Homo sapiens TFDP3 Transcription factor Dp family member 3

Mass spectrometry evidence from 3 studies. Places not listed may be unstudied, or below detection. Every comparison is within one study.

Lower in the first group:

- day 60 vs day 5 of maturation, wild type, in human iPSC-derived cardiomyocytes: 3.1× (n=3)
- PROTAC 5a1 plus PROTAC 43 (100 nM each, 5 h) vs DMSO, in human MV4-11 leukemia cells: 2.4× (n=4)
- etoposide-resistant WERI-ETOR vs parental WERI-RB1, in human WERI-RB1 retinoblastoma cells: 2× (n=5)